AAA_PrkA domain-containing protein (prkA) in Pseudomonas aeruginosa

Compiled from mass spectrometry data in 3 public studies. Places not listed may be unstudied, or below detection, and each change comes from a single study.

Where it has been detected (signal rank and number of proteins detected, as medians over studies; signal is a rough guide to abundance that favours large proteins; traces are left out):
- pellicle biofilm	no. 380 of 1800 (1 study)

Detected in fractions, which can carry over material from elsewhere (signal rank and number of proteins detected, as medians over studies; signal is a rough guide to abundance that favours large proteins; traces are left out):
- cultured cells, polyphosphate granule-enriched pellet	no. 110 of 720 (1 study)

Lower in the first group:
- nutrient-replete growth vs 48 h nitrogen starvation [Pseudomonas aeruginosa UCBPP-PA14 cells in MOPS minimal medium]: 6× (n=4)